NADH dehydrogenase [ubiquinone] iron-sulfur protein 7, mitochondrial (NDUFS7), Homo sapiens (entries 1 to 284 of 854)

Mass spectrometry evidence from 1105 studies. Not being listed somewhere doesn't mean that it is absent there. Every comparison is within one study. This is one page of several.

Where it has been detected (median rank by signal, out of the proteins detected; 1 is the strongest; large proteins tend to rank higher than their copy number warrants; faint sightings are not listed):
- occipital artery  #220 of 4200 (1 study)
- interventricular septum  #270 of 5400 (1 study)
- jejunal mucosa  #290 of 6400 (1 study)
- temporal artery  #260 of 4200 (1 study)
- jejunal enterocytes  #330 of 6200 (1 study)
- jejunal enteroids  #360 of 6700 (1 study)
- Merkel cell carcinoma xenograft tumor (Homo sapiens with Mus musculus)  #490 of 11000 (1 study)
- heart left ventricle  #270 of 3100 (5 studies, 230 to 630)
- left ventricle  #370 of 5000 (5 studies, 180 to 520)
- sensorimotor cortex  #320 of 3200 (1 study)
- right atrial appendage  #360 of 3900 (1 study)
- soleus muscle  #390 of 4700 (2 studies, 240 to 540)
- iPSC-derived cardioids  #400 of 4600 (1 study)
- left ventricle myocardium  #320 of 2700 (3 studies, 140 to 440)
- right atrium  #470 of 5200 (2 studies, 380 to 550)
- right ventricle myocardium  #340 of 2600 (1 study)
- IMR-90 cells  #580 of 7500 (1 study)
- OV231 cells  #570 of 7200 (1 study)
- perirhinal cortex  #470 of 4900 (1 study)
- myotubes  #410 of 3700 (2 studies, 71 to 750)
- myocardium  #370 of 2800 (1 study)
- entorhinal cortex  #510 of 4800 (1 study)
- brainstem  #480 of 4000 (1 study)
- middle temporal gyrus  #450 of 3200 (1 study)
- heart  #420 of 2800 (5 studies, 170 to 970)
- anterior lens capsule  #600 of 5500 (1 study)
- temporal cortex  #580 of 4800 (2 studies, 540 to 630)
- left atrium  #620 of 5300 (1 study)
- bile duct  #600 of 4600 (1 study)
- type 1 skeletal muscle fibers  #390 of 1900 (1 study)
- skin tumor  #730 of 6500 (1 study)
- KM12C cells  #760 of 6800 (1 study)
- imBMEP-A cells  #560 of 3500 (1 study)
- Flp-In T-REx 293 cells  #870 of 8300 (1 study)
- skeletal muscle fibers  #440 of 2200 (7 studies, 220 to 1600)
- cardiac organoids  #710 of 5200 (2 studies, 570 to 850)
- PEO1 cells  #820 of 6300 (1 study)
- exocrine pancreas  #780 of 5800 (2 studies, 610 to 960)
- NCI-H660 cells  #1000 of 9500 (1 study)
- prefrontal cortex  #740 of 5000 (2 studies, 450 to 1000)
- cardiac microtissue  #600 of 3300 (1 study)
- valve interstitial cells  #920 of 7600 (1 study)
- iPSC-derived dopaminergic neurons  #1000 of 8800 (1 study)
- differentiated neural progenitor cells  #840 of 5900 (1 study)
- KM12SM cells  #900 of 6700 (1 study)
- type 2 skeletal muscle fibers  #480 of 1900 (1 study)
- HEK293 Flp-In cells  #1000 of 8400 (1 study)
- cerebral cortex  #820 of 5500 (5 studies, 450 to 960)
- skeletal muscle  #520 of 2200 (15 studies, middle half 340 to 550)
- thoracic aorta  #940 of 6800 (1 study)
- pancreatic islets  #900 of 5800 (2 studies, 790 to 1000)
- CA1 region of hippocampus  #880 of 5300 (1 study)
- intestinal organoid monolayers (Homo sapiens with microbial community)  #960 of 6300 (1 study)
- A2780 cells  #1000 of 7300 (3 studies, 660 to 1300)
- left atrial appendage  #580 of 2200 (1 study)
- cerebellum  #750 of 3700 (5 studies, 590 to 1300)
- HSC-6 cells  #700 of 3200 (1 study)
- OVSAHO cells  #890 of 5000 (1 study)
- H460 cells  #1000 of 6500 (1 study)
- CHME3 cells  #800 of 3800 (1 study)
- B cells  #910 of 4900 (2 studies, 37 to 1800)
- brain  #910 of 4700 (5 studies, 390 to 1600)
- iPSC-derived cardiomyocytes  #1000 of 6000 (7 studies, 440 to 2300)
- BE(2)-C cells  #990 of 5400 (2 studies, 470 to 1500)
- LS174T cells  #1000 of 6000 (1 study)
- cholangiocytes  #1200 of 7500 (1 study)
- kidney cortex  #920 of 4600 (2 studies, 850 to 990)
- dentate gyrus  #950 of 4900 (1 study)
- IGROV1 cells  #1000 of 5200 (1 study)
- melanoma  #1200 of 7300 (3 studies, 1100 to 4000)
- ES-2 cells  #970 of 4800 (1 study)
- MEG-01 cells  #1200 of 7300 (2 studies, 1200 to 1300)
- HL-60 cells  #1100 of 5500 (2 studies, 970 to 1200)
- substantia nigra  #1000 of 4800 (3 studies, 910 to 1900)
- frontal cortex  #890 of 3700 (5 studies, 350 to 1200)
- NIH:OVCAR-3 cells  #1000 of 4900 (1 study)
- temporal lobe  #900 of 3800 (1 study)
- kidney tubules  #1000 of 5000 (1 study)
- hippocampus  #960 of 4100 (4 studies, 750 to 1400)
- primary hepatocytes  #1000 of 4900 (3 studies, 760 to 1400)
- motor cortex  #830 of 3000 (1 study)
- amygdala  #620 of 1700 (1 study)
- kidney  #900 of 3600 (6 studies, 770 to 1900)
- iPSC-derived microglia  #840 of 3100 (3 studies, 800 to 1400)
- lung endothelial cells  #1400 of 8500 (1 study)
- leukemic stem/progenitor cells  #1400 of 7800 (1 study)
- HT-29 cells  #1400 of 8300 (4 studies, 580 to 2900)
- NCI-H1975 cells  #1400 of 7900 (1 study)
- mobilized peripheral blood CD34+ cells  #1400 of 8300 (1 study)
- SEM cells  #1400 of 8100 (1 study)
- fibroblasts  #1200 of 5700 (4 studies, 760 to 3000)
- HD-MB03 cells  #1000 of 4300 (2 studies, 910 to 1200)
- endothelial colony forming cells  #1500 of 8300 (1 study)
- brain endothelial cells  #1500 of 8500 (1 study)
- SW620 cells  #1300 of 6800 (3 studies, 780 to 3800)
- colon goblet cells  #1300 of 6800 (1 study)
- kidney endothelial cells  #1500 of 8500 (1 study)
- BLM cells  #1400 of 7700 (1 study)
- LP-1 cells  #1500 of 8100 (1 study)
- BT12 cells  #800 of 2400 (1 study)
- JHOC-5 cells  #1400 of 6900 (2 studies, 980 to 1700)
- CD4+ T cells  #1200 of 5200 (4 studies, 580 to 1700)
- CD4+ CAR-T cells  #1200 of 5100 (1 study)
- RPMI-8226 cells  #1300 of 6200 (2 studies, 1100 to 1600)
- MM.1S cells  #1300 of 5600 (8 studies, middle half 1200 to 1900)
- colon organoids  #1400 of 7500 (1 study)
- OMM2.3 cells  #960 of 3300 (1 study)
- iPSC-derived midbrain dopaminergic neurons  #1400 of 6800 (2 studies, 860 to 1900)
- transplanted colon organoids  #1200 of 4700 (1 study)
- SIG-M5 cells  #1300 of 5800 (1 study)
- high-grade glioma  #1100 of 4600 (1 study)
- liver metastasis  #1400 of 7000 (1 study)
- cultured cancer cells  #1600 of 8300 (1 study)
- SCC-25 cells  #980 of 3300 (1 study)
- hematopoietic stem cells  #1000 of 3500 (1 study)
- aortic endothelial cells  #1600 of 8600 (1 study)
- retina  #1100 of 4100 (2 studies, 960 to 1300)
- OPM-2 cells  #1600 of 8100 (1 study)
- parietal cortex  #1100 of 3700 (1 study)
- patient-derived tumoroids  #1400 of 6600 (1 study)
- liver endothelial cells  #1600 of 8400 (1 study)
- DAOY cells  #1400 of 5900 (2 studies, 1200 to 1500)
- LNCaP cells  #1400 of 6000 (7 studies, 860 to 2200)
- platelets  #1100 of 3800 (2 studies, 670 to 1500)
- neural stem cells  #1600 of 8400 (2 studies, 1400 to 1900)
- A431 cells  #1600 of 7900 (3 studies, 1500 to 2800)
- NCI-H23 cells  #1400 of 6100 (2 studies, 1100 to 1700)
- iPSC-derived astrocytes  #1500 of 6900 (3 studies, 1400 to 2000)
- HLE-B3 cells  #1200 of 4600 (1 study)
- induced neurons  #1400 of 5900 (5 studies, 720 to 2900)
- H1299 cells  #1600 of 7300 (3 studies, 960 to 1900)
- A549 cells (Homo sapiens with Influenza A virus)  #1500 of 7100 (4 studies, 1100 to 2300)
- brain organoids (Homo sapiens with Oropouche virus)  #1300 of 5200 (1 study)
- AML blasts  #1400 of 5800 (2 studies, 840 to 2000)
- Purkinje cells  #1100 of 3400 (1 study)
- liver sinusoidal endothelial cells  #1500 of 6800 (1 study)
- pluripotent stem cells  #1400 of 5600 (1 study)
- Flp-In 293 cells  #1600 of 7700 (1 study)
- blood outgrowth endothelial cells  #1700 of 8300 (1 study)
- U1 cells (Homo sapiens with Human immunodeficiency virus 1)  #1500 of 6400 (1 study)
- medulloblastoma tumor  #1700 of 8300 (1 study)
- VL-17A cells  #1500 of 6100 (1 study)
- amniotic fluid cells  #990 of 2700 (1 study)
- adipocytes  #1200 of 3700 (2 studies, 910 to 1400)
- HAP1 cells  #1600 of 7100 (9 studies, middle half 1400 to 2600)
- iPSC-derived macrophages  #1400 of 5300 (3 studies, 860 to 2500)
- HepG2 cells  #1500 of 6000 (20 studies, middle half 930 to 1800)
- liver spheroids  #1200 of 3700 (2 studies, 610 to 1700)
- OCI-AML5 cells  #1500 of 5900 (1 study)
- KM12 cells  #1400 of 5500 (2 studies, 1000 to 1800)
- MM6 cells  #1500 of 5900 (1 study)
- AMO-1 cells  #1200 of 3900 (2 studies, 1100 to 1400)
- cardiac endothelial cells  #1800 of 8400 (1 study)
- T-REx-293 cells  #1600 of 7100 (2 studies, 1200 to 2100)
- astrocytes  #1400 of 4800 (2 studies, 1300 to 1400)
- CD8+ CAR-T cells  #1600 of 6400 (1 study)
- EA.hy926 cells  #1800 of 7900 (2 studies, 1600 to 1900)
- MOLM-13 cells  #1700 of 7600 (2 studies, 1200 to 2200)
- CuFi-5 cells  #1200 of 3700 (1 study)
- lung adenocarcinoma cells  #1700 of 7100 (2 studies, 1100 to 2300)
- prostate cancer cells  #1800 of 8400 (2 studies, 950 to 2700)
- occipital cortex  #1200 of 3800 (1 study)
- iPSC-derived endothelial cells  #1700 of 6700 (1 study)
- U-87 MG cells  #1500 of 5200 (4 studies, 1200 to 3300)
- iPSC-derived cardiomyocyte differentiation culture  #1400 of 4400 (1 study)
- nasal epithelium ALI culture (Homo sapiens with Severe acute respiratory syndrome coronavirus 2)  #1300 of 4300 (1 study)
- Burkitt lymphoma tumor  #1400 of 4900 (1 study)
- HEL cells  #1500 of 5500 (1 study)
- iPSC-derived neurons  #1700 of 6800 (6 studies, 740 to 3600)
- hepatocytes  #1200 of 3500 (7 studies, 880 to 1700)
- astrocytes (Homo sapiens with Severe acute respiratory syndrome coronavirus 2)  #1500 of 5600 (1 study)
- HT-1080 cells  #1900 of 8200 (3 studies, 1700 to 2400)
- H441 cells  #1800 of 7600 (3 studies, 1600 to 2100)
- SW480 cells  #1700 of 6900 (7 studies, 790 to 4700)
- kidney tubulointerstitium  #1700 of 6800 (1 study)
- hippocampal graft (Homo sapiens with Mus musculus)  #1800 of 7600 (1 study)
- nasal epithelium ALI culture  #1400 of 4300 (1 study)
- CaOV3 cells  #1500 of 5000 (1 study)
- pericytes  #1700 of 6500 (1 study)
- liver  #1500 of 4800 (17 studies, middle half 1200 to 2000)
- ReN-derived astrocytes  #1000 of 2300 (1 study)
- metastatic pancreatic ductal adenocarcinoma tumor  #1800 of 7000 (1 study)
- pancreas  #1700 of 6200 (3 studies, 1400 to 3900)
- SK-MEL-147 cells  #1900 of 8000 (1 study)
- HepaRG cells  #990 of 2200 (3 studies, 810 to 1000)
- OE33 cells  #1600 of 5500 (1 study)
- umbilical vein endothelial cells  #1600 of 5900 (3 studies, 1600 to 3900)
- bronchial epithelial cells  #1300 of 3700 (1 study)
- hepatic stellate cells  #1700 of 6400 (1 study)
- colon cancer cells  #1700 of 6100 (1 study)
- organotypic epidermis  #1700 of 6700 (1 study)
- EOL-1 cells  #1600 of 5900 (1 study)
- LNCaP AI cells  #1800 of 6700 (1 study)
- intermediate monocytes  #1400 of 4100 (1 study)
- SW1463 cells  #2000 of 8600 (1 study)
- SK-MEL-2 cells  #1700 of 6600 (1 study)
- 2-cell embryo  #1700 of 6100 (1 study)
- midbrain organoids  #1700 of 6300 (1 study)
- meninges  #1100 of 2400 (1 study)
- MV4-11 cells  #1800 of 6700 (5 studies, 990 to 2100)
- HEK293 cells  #1700 of 6000 (45 studies, middle half 1300 to 2300)
- prostate cancer organoids  #1800 of 7100 (1 study)
- OVCAR-3 cells  #2000 of 8700 (2 studies, 1200 to 2900)
- MCF10A cells  #1600 of 5600 (9 studies, middle half 1400 to 1700)
- PLB-985 cells  #1700 of 5900 (1 study)
- cerebral organoids  #1700 of 6100 (6 studies, 1300 to 2200)
- adrenal gland  #1800 of 6900 (2 studies, 1700 to 2000)
- bronchoalveolar lavage fluid  #1500 of 4600 (1 study)
- hepatocyte spheroids  #1300 of 3200 (3 studies, 1100 to 1600)
- AC16 cells  #1800 of 6500 (2 studies, 1700 to 1900)
- lung tumor  #1800 of 6600 (3 studies, 880 to 3200)
- NCI-H2030 cells  #1700 of 5600 (2 studies, 1600 to 1800)
- neurons  #1700 of 5800 (1 study)
- ME-1 cells  #1700 of 5800 (1 study)
- K562 cells  #1800 of 6600 (16 studies, middle half 1500 to 2600)
- enteroids  #1800 of 6300 (1 study)
- CD8+ T cell clones  #1200 of 2800 (1 study)
- glioma stem cells  #1900 of 7000 (3 studies, 1800 to 4000)
- A375R cells  #1700 of 5600 (1 study)
- N/TERT-1 keratinocytes  #1900 of 6900 (1 study)
- T cells  #1500 of 4200 (6 studies, 1200 to 3200)
- EGI-1 cells  #1700 of 5800 (1 study)
- CD8+ T cells  #1200 of 2600 (3 studies, 1100 to 1700)
- MD55A3 cells  #2000 of 7700 (1 study)
- medulloblastoma  #2000 of 7700 (2 studies, 1700 to 2300)
- germinal vesicle oocytes  #1800 of 6000 (1 study)
- pancreatic β-like cell spheroids  #1100 of 2400 (1 study)
- astrocytes (Homo sapiens with Human immunodeficiency virus 1 with Severe acute respiratory syndrome coronavirus 2)  #1700 of 5600 (1 study)
- 3D bone model  #1300 of 3300 (1 study)
- AML cells  #1800 of 6000 (3 studies, 1000 to 1800)
- HEL92.1.7 cells  #1800 of 5800 (1 study)
- Ramos cells  #1900 of 6600 (3 studies, 1100 to 2400)
- MFM223 and MDA-MB-231 cells  #1900 of 6900 (1 study)
- colorectal adenoma  #1700 of 5200 (2 studies, 1400 to 1900)
- honeycomb cyst airway  #1400 of 3500 (1 study)
- olfactory bulb  #1300 of 3000 (2 studies, 1000 to 1600)
- OMM2.5 cells  #1400 of 3400 (1 study)
- KG-1 cells  #1800 of 6000 (1 study)
- LS180 cells  #2400 of 11000 (1 study)
- SH-SY5Y cells  #2000 of 7500 (13 studies, middle half 1700 to 2700)
- SK-N-BE(2)-C cells  #1600 of 4700 (1 study)
- pancreatic neuroendocrine neoplasm  #2000 of 7000 (1 study)
- 22Rv1 cells  #1700 of 5100 (8 studies, middle half 1600 to 2000)
- Panc-1 cells  #2000 of 7200 (4 studies, 1400 to 4500)
- induced pluripotent stem cells  #2100 of 7500 (14 studies, middle half 1600 to 2700)
- HCT-15 cells  #1800 of 5900 (2 studies, 1200 to 2500)
- NUGC-4 cells  #1200 of 2300 (1 study)
- SK-N-BE(2) cells  #1900 of 6600 (2 studies, 1700 to 2200)
- OV81.2 cells  #2000 of 7200 (1 study)
- kidney organoids  #1600 of 4200 (1 study)
- QBI-293 cells  #2000 of 7000 (1 study)
- pericytes (Homo sapiens with Severe acute respiratory syndrome coronavirus 2)  #1900 of 6500 (1 study)
- SK-MEL-28 cells  #2000 of 7000 (2 studies, 1400 to 2600)
- pericytes (Homo sapiens with Human immunodeficiency virus 1 with Severe acute respiratory syndrome coronavirus 2)  #1900 of 6500 (1 study)
- CHP-212 cells  #1100 of 1900 (1 study)
- SK-OV-3 cells  #1700 of 4800 (3 studies, 1200 to 3000)
- sperm  #1500 of 4000 (7 studies, 920 to 2800)
- WM239A cells  #2100 of 7200 (1 study)
- MCF-7 cells  #1900 of 6400 (21 studies, middle half 1800 to 2300)
- proximal tubular epithelial cells  #1900 of 6400 (1 study)
- CHLA-266 cells  #1300 of 2700 (1 study)
- Huh7 cells  #2100 of 7300 (10 studies, middle half 1100 to 2900)
- colorectal tumor  #1900 of 6100 (3 studies, 1900 to 2800)
- LUHMES cells  #1700 of 4700 (2 studies, 1200 to 2100)
- ileum  #1500 of 3500 (1 study)
- thyroid  #1200 of 2200 (1 study)
- SD-1 cells  #1900 of 5700 (1 study)
- premotor cortex  #1500 of 3700 (1 study)
- SET-2 cells  #1900 of 5900 (1 study)
- HMy2.C1R cells  #2200 of 7700 (1 study)
- pancreatic duct-like organoids  #1800 of 5200 (2 studies, 1500 to 2100)
- colon  #1600 of 4300 (7 studies, 1100 to 2500)
- peripheral blood AML blasts  #1900 of 5500 (1 study)
- memory T cells  #1900 of 5500 (1 study)
- RS4;11 cells  #1900 of 5800 (1 study)
- SKM-1 cells  #1900 of 6000 (1 study)
- PSN1 cells  #2400 of 8900 (1 study)
- C3A cells  #1500 of 3400 (1 study)
- KG-1a cells  #2000 of 6000 (1 study)
- MKN45 cells  #1200 of 2400 (1 study)
- iPSC-derived astrocytes (Homo sapiens with JC polyomavirus)  #2200 of 7600 (1 study)
- cortical plate  #1300 of 2600 (1 study)
- CD3+ T cells  #1400 of 3100 (1 study)
- UT-7 cells  #1900 of 5900 (1 study)